# Stable HDAC5 overexpression in human UM-UC-3 bladder carcinoma cells

HDAC5 is a class IIa histone deacetylase that represses transcription as part of corepressor complexes, and its expression is often reduced in urothelial carcinoma. UM-UC-3 bladder carcinoma cells were lentivirally transduced to stably express FLAG-tagged HDAC5 and compared with cells carrying the empty vector. Both were selected with puromycin.

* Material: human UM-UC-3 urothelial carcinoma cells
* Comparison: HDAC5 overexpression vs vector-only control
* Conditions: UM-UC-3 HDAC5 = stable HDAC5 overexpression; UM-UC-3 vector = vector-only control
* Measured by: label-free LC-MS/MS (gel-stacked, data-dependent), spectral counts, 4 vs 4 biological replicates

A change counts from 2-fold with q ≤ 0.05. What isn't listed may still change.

Of 5049 proteins tested, 1 was higher and none lower in “UM-UC-3 HDAC5” than in “UM-UC-3 vector”.

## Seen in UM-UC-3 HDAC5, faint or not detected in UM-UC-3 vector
* HDAC5, Histone deacetylase 5	4/4 replicates

HDAC5 was detected only in the transduced cells, which confirms expression of the transgene.